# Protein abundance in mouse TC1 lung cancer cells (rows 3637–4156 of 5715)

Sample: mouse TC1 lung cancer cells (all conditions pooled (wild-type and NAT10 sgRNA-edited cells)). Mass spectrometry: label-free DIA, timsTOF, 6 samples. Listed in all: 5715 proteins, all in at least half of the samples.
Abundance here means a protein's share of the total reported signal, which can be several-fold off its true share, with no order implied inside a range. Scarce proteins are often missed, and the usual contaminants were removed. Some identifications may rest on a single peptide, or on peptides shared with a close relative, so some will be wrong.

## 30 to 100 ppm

| Gene | Protein |
| --- | --- |
| Acss2 | Acetyl-coenzyme A synthetase, cytoplasmic |
| Add1 | Alpha-adducin |
| Adrm1 | Proteasomal ubiquitin receptor ADRM1 |
| Akt1 | RAC-alpha serine/threonine-protein kinase |
| Amacr | Alpha-methylacyl-CoA racemase |
| Armc1 | Armadillo repeat-containing protein 1 |
| Atp6v0a2 | V-type proton ATPase 116 kDa subunit a 2 |
| Capn11 | Calpain-11 |
| Cask | Peripheral plasma membrane protein CASK |
| Cgas | Cyclic GMP-AMP synthase |
| Col6a2 | Collagen alpha-2(VI) chain |
| Commd4 | COMM domain-containing protein 4 |
| Dennd10 | DENN domain-containing protein 10 |
| Eef1akmt1 | EEF1A lysine methyltransferase 1 |
| Fbxo38 | F-box only protein 38 |
| Guk1 | Guanylate kinase |
| Heatr5b | HEAT repeat-containing protein 5B |
| Hikeshi | Protein Hikeshi |
| Ilvbl | 2-hydroxyacyl-CoA lyase 2 |
| Iqcb1 | IQ calmodulin-binding motif-containing protein 1 |
| Kif11 | Kinesin-like protein KIF11 |
| Mbnl3 | Muscleblind-like protein 3 |
| Morf4l2 | Mortality factor 4-like protein 2 |
| Mrps31 | Small ribosomal subunit protein mS31 |
| Msra | Mitochondrial peptide methionine sulfoxide reductase |
| Ndufaf4 | NADH dehydrogenase [ubiquinone] 1 alpha subcomplex assembly factor 4 |
| Orc3 | Origin recognition complex subunit 3 |
| Orc6 | Origin recognition complex subunit 6 |
| Oxnad1 | Oxidoreductase NAD-binding domain-containing protein 1 |
| Pdzd8 | PDZ domain-containing protein 8 |
| Pex11b | Peroxisomal membrane protein 11B |
| Pnpla7 | Patatin-like phospholipase domain-containing protein 7 |
| Pole3 | DNA polymerase epsilon subunit 3 |
| Ptbp2 | Polypyrimidine tract-binding protein 2 |
| R3hdm1 | R3H domain containing 1 |
| Rftn1 | Raftlin |
| Rimoc1 | RAB7A-interacting MON1-CCZ1 complex subunit 1 |
| Rpap1 | RNA polymerase II-associated protein 1 |
| Ssu72 | RNA polymerase II subunit A C-terminal domain phosphatase SSU72 |
| Syap1 | Synapse-associated protein 1 |
| Timmdc1 | Complex I assembly factor TIMMDC1, mitochondrial |
| Tipin | TIMELESS-interacting protein |
| Tmem120a | Transmembrane protein 120A |
| Tradd | Tumor necrosis factor receptor type 1-associated DEATH domain protein |
| Trir | Telomerase RNA component interacting RNase |
| Tyw1 | S-adenosyl-L-methionine-dependent tRNA 4-demethylwyosine synthase TYW1 |
| Vma12 | Vacuolar ATPase assembly protein VMA12 |
| Vps18 | Vacuolar protein sorting-associated protein 18 homolog |
| Zfp512b | Zinc finger protein 512B |

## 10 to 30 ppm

| Gene | Description |
| --- | --- |
| 1810009A15Rik | RIKEN cDNA 1810009A15 gene |
| A430005L14Rik | RIKEN cDNA A430005L14 gene |
| Abcb10 | ATP-binding cassette sub-family B member 10, mitochondrial |
| Abcc4 | ATP-binding cassette sub-family C member 4 |
| Abr | Active breakpoint cluster region-related protein |
| Acbd6 | Acyl-CoA-binding domain-containing protein 6 |
| Acox1 | Peroxisomal acyl-coenzyme A oxidase 1 |
| Actr5 | Actin-related protein 5 |
| Adat2 | tRNA-specific adenosine deaminase 2 |
| Aebp1 | Adipocyte enhancer-binding protein 1 |
| Afg2b | ATPase family gene 2 protein homolog B |
| Agpat1 | 1-acyl-sn-glycerol-3-phosphate acyltransferase alpha |
| Agpat2 | 1-acyl-sn-glycerol-3-phosphate acyltransferase beta |
| Akap9 | A kinase (PRKA) anchor protein (yotiao) 9 |
| Akr7a2 | Aflatoxin B1 aldehyde reductase member 2 |
| Aktip | AKT-interacting protein |
| Angptl2 | Angiopoietin-related protein 2 |
| Ank2 | Ankyrin-2 |
| Ank3 | Ankyrin-3 |
| Ankrd13a | Ankyrin repeat domain-containing protein 13A |
| Ano10 | Anoctamin-10 |
| Apba3 | Amyloid-beta A4 precursor protein-binding family A member 3 |
| Appbp2 | Amyloid protein-binding protein 2 |
| Arfgef1 | Brefeldin A-inhibited guanine nucleotide-exchange protein 1 |
| Arid2 | AT-rich interactive domain-containing protein 2 |
| Arl6 | ADP-ribosylation factor-like protein 6 |
| Armcx3 | Armadillo repeat-containing X-linked protein 3 |
| Arpp19 | cAMP-regulated phosphoprotein 19 |
| Arsa | Arylsulfatase A |
| Asah1 | Acid ceramidase |
| Asb3 | Ankyrin repeat and SOCS box protein 3 |
| Asb6 | Ankyrin repeat and SOCS box protein 6 |
| Asf1a | Histone chaperone ASF1A |
| Ate1 | Arginyl-tRNA--protein transferase 1 |
| Atp11b | Phospholipid-transporting ATPase IF |
| Atp5pf | ATP synthase peripheral stalk subunit F6, mitochondrial |
| Atp6ap1 | V-type proton ATPase subunit S1 |
| Atpaf1 | ATP synthase mitochondrial F1 complex assembly factor 1 |
| Atxn7l3b | Ataxin-7-like protein 3B |
| Aven | Cell death regulator Aven |
| Bag1 | BAG family molecular chaperone regulator 1 |
| Bag5 | BAG family molecular chaperone regulator 5 |
| Bak1 | Bcl-2 homologous antagonist/killer |
| Baz2b | Bromodomain adjacent to zinc finger domain protein 2B |
| Bcl2l13 | Bcl-2-like protein 13 |
| Bcr | Breakpoint cluster region protein |
| Bicd2 | Protein bicaudal D homolog 2 |
| Bnip2 | BCL2/adenovirus E1B 19 kDa protein-interacting protein 2 |
| Bola3 | BolA-like protein 3 |
| Bpnt2 | Golgi-resident adenosine 3',5'-bisphosphate 3'-phosphatase |
| Brcc3 | Lys-63-specific deubiquitinase BRCC36 |
| Btd | Biotinidase |
| Calcoco1 | Calcium-binding and coiled-coil domain-containing protein 1 |
| Casp6 | Caspase-6 |
| Cc2d1b | Coiled-coil and C2 domain-containing protein 1B |
| Ccdc137 | Coiled-coil domain-containing protein 137 |
| Ccdc167 | Coiled-coil domain-containing protein 167 |
| Ccdc86 | Coiled-coil domain-containing protein 86 |
| Ccdc88a | Girdin |
| Ccdc97 | Coiled-coil domain-containing protein 97 |
| Ccnh | Cyclin-H |
| Ccnk | Cyclin-K |
| Ccs | Copper chaperone for superoxide dismutase |
| Ccz1 | Vacuolar fusion protein CCZ1 homolog |
| Cd109 | CD109 antigen |
| Cdc34 | Ubiquitin-conjugating enzyme E2 R1 |
| Cdk18 | Cyclin-dependent kinase 18 |
| Cenpe | Centromere protein E |
| Cep55 | Centrosomal protein of 55 kDa |
| Chaf1a | Chromatin assembly factor 1 subunit A |
| Champ1 | Chromosome alignment-maintaining phosphoprotein 1 |
| Chd2 | Chromodomain-helicase-DNA-binding protein 2 |
| Chek1 | Serine/threonine-protein kinase Chk1 |
| Chid1 | Chitinase domain-containing protein 1 |
| Chkb | Choline/ethanolamine kinase |
| Chmp1a | Charged multivesicular body protein 1a |
| Chmp7 | Charged multivesicular body protein 7 |
| Ciao3 | Cytosolic iron-sulfur assembly component 3 |
| Cisd3 | CDGSH iron-sulfur domain-containing protein 3, mitochondrial |
| Ckap2 | Cytoskeleton-associated protein 2 |
| Cmc1 | COX assembly mitochondrial protein homolog |
| Cnep1r1 | Nuclear envelope phosphatase-regulatory subunit 1 |
| Cnpy4 | Protein canopy homolog 4 |
| Cog1 | Conserved oligomeric Golgi complex subunit 1 |
| Cog5 | Conserved oligomeric Golgi complex subunit 5 |
| Cog8 | Conserved oligomeric Golgi complex subunit 8 |
| Col12a1 | Collagen alpha-1(XII) chain |
| Col1a2 | Collagen alpha-2(I) chain |
| Commd7 | COMM domain-containing protein 7 |
| Copz2 | Coatomer subunit zeta-2 |
| Coq9 | Ubiquinone biosynthesis protein COQ9, mitochondrial |
| Cox6a1 | Cytochrome c oxidase subunit 6A1, mitochondrial |
| Cpne8 | Copine-8 |
| Cpsf4 | Cleavage and polyadenylation specificity factor subunit 4 |
| Csrp2 | Cysteine and glycine-rich protein 2 |
| Cst3 | Cystatin-C |
| Cttnbp2nl | CTTNBP2 N-terminal-like protein |
| Ctu1 | Cytoplasmic tRNA 2-thiolation protein 1 |
| Cyth2 | Cytohesin-2 |
| Dbn1 | Drebrin |
| Dcp1a | mRNA-decapping enzyme 1A |
| Dcp2 | m7GpppN-mRNA hydrolase |
| Ddah2 | Putative hydrolase DDAH2 |
| Ddi2 | Protein DDI1 homolog 2 |
| Ddt | D-dopachrome decarboxylase |
| Ddx41 | Probable ATP-dependent RNA helicase DDX41 |
| Ddx59 | Probable ATP-dependent RNA helicase DDX59 |
| Def6 | Differentially expressed in FDCP 6 |
| Denr | Density-regulated protein |
| Dgcr8 | Microprocessor complex subunit DGCR8 |
| Dhcr7 | 7-dehydrocholesterol reductase |
| Dhrs13 | Dehydrogenase/reductase SDR family member 13 |
| Diaph2 | Protein diaphanous homolog 2 |
| Dicer1 | Endoribonuclease Dicer |
| Dmap1 | DNA methyltransferase 1-associated protein 1 |
| Dnajc15 | DnaJ homolog subfamily C member 15 |
| Dock9 | Dedicator of cytokinesis protein 9 |
| Dohh | Deoxyhypusine hydroxylase |
| Dpf2 | Zinc finger protein ubi-d4 |
| Dph1 | 2-(3-amino-3-carboxypropyl)histidine synthase subunit 1 |
| Dpy19l1 | Protein C-mannosyl-transferase DPY19L1 |
| Dsn1 | Kinetochore-associated protein DSN1 homolog |
| Dusp9 | Dual specificity protein phosphatase |
| Ece1 | Endothelin-converting enzyme 1 |
| Ecm1 | Extracellular matrix protein 1 |
| Edc3 | Enhancer of mRNA-decapping protein 3 |
| Eef2k | Eukaryotic elongation factor 2 kinase |
| Eif2ak2 | Interferon-induced, double-stranded RNA-activated protein kinase |
| Eif2d | Eukaryotic translation initiation factor 2D |
| Eif4e2 | Eukaryotic translation initiation factor 4E type 2 |
| Elp6 | Elongator complex protein 6 |
| Emc6 | ER membrane protein complex subunit 6 |
| Emc8 | ER membrane protein complex subunit 8 |
| Ep300 | Histone acetyltransferase p300 |
| Epg5 | Ectopic P granules protein 5 homolog |
| Epn2 | Epsin-2 |
| Eps15 | Epidermal growth factor receptor pathway substrate 15 |
| Erbin | Erbin |
| Ercc1 | DNA excision repair protein ERCC-1 |
| F11r | Junctional adhesion molecule A |
| Fabp4 | Fatty acid-binding protein, adipocyte |
| Fam111a | Serine protease FAM111A |
| Fam185a | Protein FAM185A |
| Fbxo3 | F-box only protein 3 |
| Fbxo4 | F-box only protein 4 |
| Fcho2 | F-BAR domain only protein 2 |
| Fcsk | L-fucose kinase |
| Fis1 | Mitochondrial fission 1 protein |
| Fkbp15 | FK506-binding protein 15 |
| Fn3krp | Ketosamine-3-kinase |
| Fnbp4 | Formin-binding protein 4 |
| Fndc3b | Fibronectin type III domain-containing protein 3B |
| Fntb | Protein farnesyltransferase subunit beta |
| Fosl1 | Fos-related antigen 1 |
| Fpgs | Folylpolyglutamate synthase, mitochondrial |
| Fryl | FRY like transcription coactivator |
| Fth1 | Ferritin heavy chain |
| Gabarap | Gamma-aminobutyric acid receptor-associated protein |
| Galc | Galactocerebrosidase |
| Gamt | Guanidinoacetate N-methyltransferase |
| Garre1 | Granule associated Rac and RHOG effector 1 |
| Gemin6 | Gem-associated protein 6 |
| Gins1 | DNA replication complex GINS protein PSF1 |
| Gla | Alpha-galactosidase A |
| Gle1 | mRNA export factor GLE1 |
| Glipr2 | Golgi-associated plant pathogenesis-related protein 1 |
| Glrx5 | Glutaredoxin-related protein 5, mitochondrial |
| Gm10439 | Predicted gene 10439 |
| Gmip | GEM-interacting protein |
| Golm2 | Protein GOLM2 |
| Golt1b | Vesicle transport protein GOT1B |
| Gopc | Golgi-associated PDZ and coiled-coil motif-containing protein |
| Gosr2 | Golgi SNAP receptor complex member 2 |
| Gpatch11 | G patch domain-containing protein 11 |
| Gpr107 | Protein GPR107 |
| Gprc5a | Retinoic acid-induced protein 3 |
| Gpx7 | Glutathione peroxidase 7 |
| Gripap1 | GRIP1-associated protein 1 |
| Gstm2 | Glutathione S-transferase Mu 2 |
| Gtf3c2 | General transcription factor 3C polypeptide 2 |
| Hck | Tyrosine-protein kinase HCK |
| Hint2 | Adenosine 5'-monophosphoramidase HINT2 |
| Hira | Protein HIRA |
| Hltf | Helicase-like transcription factor |
| Hmmr | Hyaluronan mediated motility receptor |
| Hpf1 | Histone PARylation factor 1 |
| Hscb | Iron-sulfur cluster co-chaperone protein HscB |
| Hsd17b11 | Estradiol 17-beta-dehydrogenase 11 |
| Hsd17b8 | (3R)-3-hydroxyacyl-CoA dehydrogenase |
| Hspa1l | Heat shock 70 kDa protein 1-like |
| Hspb8 | Heat shock protein beta-8 |
| Hus1 | Checkpoint protein HUS1 |
| Ift22 | Intraflagellar transport protein 22 homolog |
| Ift27 | Intraflagellar transport protein 27 homolog |
| Ikbip | IKBKB interacting protein |
| Ints8 | Integrator complex subunit 8 |
| Ints9 | Integrator complex subunit 9 |
| Irf3 | Interferon regulatory factor 3 |
| Irgq | Immunity-related GTPase family Q protein |
| Irs2 | Insulin receptor substrate 2 |
| Isca2 | Iron-sulfur cluster assembly 2 homolog, mitochondrial |
| Iscu | Iron-sulfur cluster assembly enzyme ISCU |
| Isg20l2 | Interferon-stimulated 20 kDa exonuclease-like 2 |
| Itsn1 | Intersectin-1 |
| Ivns1abp | Influenza virus NS1A-binding protein homolog |
| Kat7 | Histone acetyltransferase KAT7 |
| Kct2 | Keratinocyte-associated transmembrane protein 2 |
| Kctd10 | BTB/POZ domain-containing adapter for CUL3-mediated RhoA degradation protein 3 |
| Kdm5c | Lysine-specific demethylase 5C |
| Kif3a | Kinesin-like protein KIF3A |
| Kin | DNA/RNA-binding protein KIN17 |
| Kpna1 | Importin subunit alpha-5 |
| Lars2 | Probable leucine--tRNA ligase, mitochondrial |
| Ldb1 | LIM domain-binding protein 1 |
| Ldlrap1 | Low density lipoprotein receptor adapter protein 1 |
| Lemd3 | Inner nuclear membrane protein Man1 |
| Leng8 | Leukocyte receptor cluster member 8 homolog |
| Llph | Protein LLP homolog |
| Lman2l | VIP36-like protein |
| Loxl4 | Lysyl oxidase homolog 4 |
| Lpgat1 | Acyl-CoA:lysophosphatidylglycerol acyltransferase 1 |
| Lrba | LPS-responsive beige-like anchor |
| Lrrc41 | Leucine-rich repeat-containing protein 41 |
| Lrrc8a | Volume-regulated anion channel subunit LRRC8A |
| Lrrc8c | Volume-regulated anion channel subunit LRRC8C |
| Lyplal1 | Lysophospholipase-like protein 1 |
| Lztfl1 | Leucine zipper transcription factor-like protein 1 |
| Mad1l1 | Mitotic spindle assembly checkpoint protein MAD1 |
| Maged1 | Melanoma-associated antigen D1 |
| Man1a2 | Mannosyl-oligosaccharide 1,2-alpha-mannosidase IB |
| Man2b2 | Epididymis-specific alpha-mannosidase |
| Map2k7 | Dual specificity mitogen-activated protein kinase kinase 7 |
| Mapk8 | Stress-activated protein kinase JNK |
| Mbd3 | Methyl-CpG-binding domain protein 3 |
| Mbnl1 | Muscleblind-like protein 1 |
| Mcub | Calcium uniporter regulatory subunit MCUb, mitochondrial |
| Med14 | Mediator of RNA polymerase II transcription subunit 14 |
| Med25 | Mediator of RNA polymerase II transcription subunit 25 |
| Med27 | Mediator of RNA polymerase II transcription subunit 27 |
| Melk | Maternal embryonic leucine zipper kinase |
| Mgat1 | Alpha-1,3-mannosyl-glycoprotein 2-beta-N-acetylglucosaminyltransferase |
| Mindy3 | Ubiquitin carboxyl-terminal hydrolase MINDY-3 |
| Mob2 | MOB kinase activator 2 |
| Mospd2 | Motile sperm domain-containing protein 2 |
| Mpdz | Multiple PDZ domain protein |
| Mprip | Myosin phosphatase Rho-interacting protein |
| Mpv17 | Mitochondrial inner membrane protein Mpv17 |
| Mrpl1 | Large ribosomal subunit protein uL1m |
| Mta3 | Metastasis-associated protein MTA3 |
| Mthfsd | Methenyltetrahydrofolate synthase domain-containing protein |
| Mtmr10 | Myotubularin-related protein 10 |
| Mtr | Methionine synthase |
| Mvk | Mevalonate kinase |
| Mxra8 | Matrix remodeling-associated protein 8 |
| Naa12 | N-terminal amino-acid N(alpha)-acetyltransferase NatA |
| Naa30 | N-alpha-acetyltransferase 30 |
| Nadk | NAD kinase |
| Nbas | Neuroblastoma amplified sequence |
| Ncapd3 | Condensin-2 complex subunit D3 |
| Ncdn | Neurochondrin |
| Ndufb3 | NADH dehydrogenase [ubiquinone] 1 beta subcomplex subunit 3 |
| Ndufs6 | NADH dehydrogenase [ubiquinone] iron-sulfur protein 6, mitochondrial |
| Nedd1 | Protein NEDD1 |
| Nelfa | Negative elongation factor A |
| Nelfb | Negative elongation factor B |
| Nelfcd | Negative elongation factor D |
| Nfkb1 | Nuclear factor NF-kappa-B p105 subunit |
| Nfyc | Nuclear transcription factor Y subunit gamma |
| Nol12 | Nucleolar protein 12 |
| Nom1 | Nucleolar MIF4G domain-containing protein 1 |
| Nop53 | Ribosome biogenesis protein NOP53 |
| Notch2 | Neurogenic locus notch homolog protein 2 |
| Nrp2 | Neuropilin-2 |
| Nsd2 | Histone-lysine N-methyltransferase NSD2 |
| Nsl1 | Kinetochore-associated protein NSL1 homolog |
| Nubp2 | Cytosolic Fe-S cluster assembly factor NUBP2 |
| Nubpl | Iron-sulfur cluster transfer protein NUBPL |
| Nudcd3 | NudC domain-containing protein 3 |
| Numb | Protein numb homolog |
| Ogfod3 | 2-oxoglutarate and iron-dependent oxygenase domain-containing protein 3 |
| Optn | Optineurin |
| Orc5 | Origin recognition complex subunit 5 |
| Osbpl11 | Oxysterol-binding protein-related protein 11 |
| Osbpl3 | Oxysterol-binding protein |
| Oxr1 | Oxidation resistance protein 1 |
| Pacsin3 | Protein kinase C and casein kinase II substrate protein 3 |
| Pak4 | Serine/threonine-protein kinase PAK 4 |
| Pard6b | Partitioning defective 6 homolog beta |
| Parp3 | Protein mono-ADP-ribosyltransferase PARP3 |
| Patl1 | Protein PAT1 homolog 1 |
| Pcca | Propionyl-CoA carboxylase alpha chain, mitochondrial |
| Pcnt | Pericentrin |
| Pcyox1 | Prenylcysteine oxidase 1 |
| Pdp2 | [Pyruvate dehydrogenase [acetyl-transferring]]-phosphatase 2, mitochondrial |
| Pef1 | Peflin |
| Pelo | Protein pelota homolog |
| Pex5 | Peroxisomal targeting signal 1 receptor |
| Pfdn5 | Prefoldin subunit 5 |
| Pfkfb3 | 6-phosphofructo-2-kinase/fructose-2,6-biphosphatase 3 |
| Pggt1b | Geranylgeranyl transferase type-1 subunit beta |
| Phaf1 | Phagosome assembly factor 1 |
| Phf3 | PHD finger protein 3 |
| Phykpl | 5-phosphohydroxy-L-lysine phospho-lyase |
| Pik3r4 | Phosphoinositide 3-kinase regulatory subunit 4 |
| Pip4k2b | Phosphatidylinositol 5-phosphate 4-kinase type-2 beta |
| Pip5k1a | Phosphatidylinositol 4-phosphate 5-kinase type-1 alpha |
| Pitpnm1 | Membrane-associated phosphatidylinositol transfer protein 1 |
| Plcd1 | 1-phosphatidylinositol 4,5-bisphosphate phosphodiesterase delta-1 |
| Plekho2 | Pleckstrin homology domain-containing family O member 2 |
| Pml | Protein PML |
| Pofut2 | GDP-fucose protein O-fucosyltransferase 2 |
| Polb | DNA polymerase beta |
| Pole2 | DNA polymerase epsilon subunit 2 |
| Polr1f | DNA-directed RNA polymerase I subunit RPA43 |
| Polr2j | DNA-directed RNA polymerase II subunit RPB11 |
| Polr3e | DNA-directed RNA polymerase III subunit RPC5 |
| Ppif | Peptidyl-prolyl cis-trans isomerase F, mitochondrial |
| Ppp2r5a | Serine/threonine-protein phosphatase 2A 56 kDa regulatory subunit alpha isoform |
| Ppp6r1 | Serine/threonine-protein phosphatase 6 regulatory subunit 1 |
| Prc1 | Protein regulator of cytokinesis 1 |
| Prcp | Lysosomal Pro-X carboxypeptidase |
| Prune1 | Exopolyphosphatase PRUNE1 |
| Psen1 | Presenilin-1 |
| Psmb8 | Proteasome subunit beta type-8 |
| Psmf1 | Proteasome inhibitor PI31 subunit |
| Pten | Phosphatidylinositol 3,4,5-trisphosphate 3-phosphatase and dual-specificity protein phosphatase PTEN |
| Ptp4a1 | Protein tyrosine phosphatase type IVA 1 |
| Ptpn21 | Tyrosine-protein phosphatase non-receptor type 21 |
| Ptrhd1 | Putative peptidyl-tRNA hydrolase PTRHD1 |
| Pus3 | tRNA pseudouridine(38/39) synthase |
| Pxk | PX domain-containing protein kinase-like protein |
| Pxn | Paxillin |
| Qrsl1 | Glutamyl-tRNA(Gln) amidotransferase subunit A, mitochondrial |
| Rab11fip1 | Rab11 family-interacting protein 1 |
| Rab13 | Ras-related protein Rab-13 |
| Rab22a | Ras-related protein Rab-22A |
| Rab5b | Ras-related protein Rab-5B |
| Rad9a | Cell cycle checkpoint control protein RAD9A |
| Raf1 | RAF proto-oncogene serine/threonine-protein kinase |
| Rap2c | Ras-related protein Rap-2c |
| Raph1 | Ras association (RalGDS/AF-6) and pleckstrin homology domains 1 |
| Rassf1 | Ras association domain-containing protein 1 |
| Rbbp5 | Retinoblastoma-binding protein 5 |
| Rbbp9 | Serine hydrolase RBBP9 |
| Rbm5 | RNA-binding protein 5 |
| Rcbtb2 | RCC1 and BTB domain-containing protein 2 |
| Rdh13 | Retinol dehydrogenase 13 |
| Rdh14 | Retinol dehydrogenase 14 |
| Reep4 | Receptor expression-enhancing protein 4 |
| Repin1 | DNA-binding protein REPIN1 |
| Reps1 | RalBP1-associated Eps domain-containing protein 1 |
| Rfk | Riboflavin kinase |
| Rhox5 | Homeobox protein Rhox5 |
| Rlig1 | RNA ligase 1 |
| Rnaseh2a | Ribonuclease H2 subunit A |
| Rnaseh2b | Ribonuclease H2 subunit B |
| Rngtt | mRNA-capping enzyme |
| Rpp38 | Ribonuclease P protein subunit p38 |
| Rpp40 | Ribonuclease P protein subunit p40 |
| Rrn3 | RNA polymerase I-specific transcription initiation factor RRN3 |
| Rwdd4 | RWD domain-containing protein 4 |
| S100a13 | Protein S100-A13 |
| Saal1 | Protein SAAL1 |
| Scarb2 | Lysosome membrane protein 2 |
| Sdf4 | 45 kDa calcium-binding protein |
| Selenoi | Ethanolaminephosphotransferase 1 |
| Sgf29 | SAGA-associated factor 29 |
| Sgpp1 | Sphingosine-1-phosphate phosphatase 1 |
| Shoc2 | Leucine-rich repeat protein SHOC-2 |
| Sil1 | Nucleotide exchange factor SIL1 |
| Sirt1 | NAD-dependent protein deacetylase sirtuin-1 |
| Sirt2 | NAD-dependent protein deacetylase sirtuin-2 |
| Slc23a2 | Solute carrier family 23 member 2 |
| Slc25a15 | Mitochondrial ornithine transporter 1 |
| Slc25a22 | Mitochondrial glutamate carrier 1 |
| Slc27a4 | Long-chain fatty acid transport protein 4 |
| Smad1 | Mothers against decapentaplegic homolog 1 |
| Smap2 | Stromal membrane-associated protein 2 |
| Smarcd1 | SWI/SNF-related matrix-associated actin-dependent regulator of chromatin subfamily D member 1 |
| Smdt1 | Essential MCU regulator, mitochondrial |
| Smg8 | Nonsense-mediated mRNA decay factor SMG8 |
| Smtn | Smoothelin |
| Snap47 | Synaptosomal-associated protein 47 |
| Snrnp27 | U4/U6.U5 small nuclear ribonucleoprotein 27 kDa protein |
| Sod1 | Superoxide dismutase [Cu-Zn] |
| Spg21 | Maspardin |
| Spg7 | Mitochondrial inner membrane m-AAA protease component paraplegin |
| Sppl2a | Signal peptide peptidase-like 2A |
| Sptlc1 | Serine palmitoyltransferase 1 |
| Sqle | Squalene monooxygenase |
| Srgap2 | SLIT-ROBO Rho GTPase-activating protein 2 |
| Stag3 | Cohesin subunit SA-3 |
| Steap2 | Metalloreductase STEAP2 |
| Steap3 | Metalloreductase STEAP3 |
| Stk4 | Serine/threonine-protein kinase 4 |
| Suv39h2 | Histone-lysine N-methyltransferase SUV39H2 |
| Syne3 | Nesprin-3 |
| Synj2bp | Synaptojanin-2-binding protein |
| Taco1 | Translational activator of cytochrome c oxidase 1 |
| Taf12 | Transcription initiation factor TFIID subunit 12 |
| Taf5l | TAF5-like RNA polymerase II p300/CBP-associated factor-associated factor 65 kDa subunit 5L |
| Taf9 | Transcription initiation factor TFIID subunit 9 |
| Taok1 | Serine/threonine-protein kinase TAO1 |
| Tbce | Tubulin-specific chaperone E |
| Tdrd7 | Tudor domain-containing protein 7 |
| Terf2ip | Telomeric repeat-binding factor 2-interacting protein 1 |
| Thoc3 | THO complex subunit 3 |
| Timm10b | Mitochondrial import inner membrane translocase subunit Tim10 B |
| Timm29 | Mitochondrial import inner membrane translocase subunit Tim29 |
| Tkfc | Triokinase/FMN cyclase |
| Tlk2 | Serine/threonine-protein kinase tousled-like 2 |
| Tma16 | Translation machinery-associated protein 16 |
| Tmbim6 | Bax inhibitor 1 |
| Tmed1 | Transmembrane emp24 domain-containing protein 1 |
| Tmem106b | Transmembrane protein 106B |
| Tmem230 | Transmembrane protein 230 |
| Tmem30a | Cell cycle control protein 50A |
| Tmem9 | Proton-transporting V-type ATPase complex assembly regulator TMEM9 |
| Tmx4 | Thioredoxin-related transmembrane protein 4 |
| Tnks1bp1 | 182 kDa tankyrase-1-binding protein |
| Tnxb | Tenascin XB |
| Tomm6 | Mitochondrial import receptor subunit TOM6 homolog |
| Topbp1 | DNA topoisomerase 2-binding protein 1 |
| Tor1b | Torsin-1B |
| Trappc2 | Trafficking protein particle complex subunit 2 |
| Trappc2b | RIKEN cDNA 0610009B22 gene |
| Trappc2l | Trafficking protein particle complex subunit 2-like protein |
| Trappc9 | Trafficking protein particle complex subunit 9 |
| Trim56 | E3 ubiquitin-protein ligase TRIM56 |
| Tspo | Translocator protein |
| Tsr2 | Pre-rRNA-processing protein TSR2 homolog |
| Tssc4 | U5 small nuclear ribonucleoprotein TSSC4 |
| Ttc9c | Tetratricopeptide repeat protein 9C |
| Tti2 | TELO2-interacting protein 2 |
| Tut7 | Terminal uridylyltransferase 7 |
| Txnrd3 | Thioredoxin reductase 3 |
| Tyw5 | tRNA wybutosine-synthesizing protein 5 |
| Ube2t | Ubiquitin-conjugating enzyme E2 T |
| Ubr1 | E3 ubiquitin-protein ligase UBR1 |
| Ubxn4 | UBX domain-containing protein 4 |
| Uevld | Ubiquitin-conjugating enzyme E2 variant 3 |
| Uqcc2 | Ubiquinol-cytochrome c reductase complex assembly factor 2 |
| Uqcc5 | Ubiquinol-cytochrome c reductase complex assembly factor 5 |
| Usp16 | Ubiquitin carboxyl-terminal hydrolase 16 |
| Usp36 | Ubiquitin carboxyl-terminal hydrolase 36 |
| Vamp7 | Vesicle-associated membrane protein 7 |
| Vkorc1 | Vitamin K epoxide reductase complex subunit 1 |
| Vps26c | Vacuolar protein sorting-associated protein 26C |
| Vps37b | Vacuolar protein sorting-associated protein 37B |
| Vps45 | Vacuolar protein sorting-associated protein 45 |
| Vps50 | Syndetin |
| Vps8 | Vacuolar protein sorting-associated protein 8 homolog |
| Washc2 | WASH complex subunit 2 |
| Wipi2 | WD repeat domain phosphoinositide-interacting protein 2 |
| Xpo6 | Exportin-6 |
| Yipf6 | Protein YIPF6 |
| Ythdf1 | YTH domain-containing family protein |
| Zc3h18 | Zinc finger CCCH domain-containing protein 18 |
| Zc3hav1l | Zinc finger CCCH-type antiviral protein 1-like |
| Zdhhc13 | Palmitoyltransferase ZDHHC13 |
| Zfp384 | Zinc finger protein 384 |
| Zfx | Zinc finger X-chromosomal protein |
| Zmynd8 | Zinc finger, MYND-type containing 8 |
| Znf22 | Zinc finger protein 22 |
| Znf326 | DBIRD complex subunit ZNF326 |
| Znf462 | Zinc finger protein 462 |
| Znf512 | Zinc finger protein 512 |
| Znf598 | E3 ubiquitin-protein ligase ZNF598 |
| Znf638 | Zinc finger protein 638 |
| Znfx1 | NFX1-type zinc finger-containing protein 1 |
| Zwint | Outer kinetochore KNL1 complex subunit ZWINT |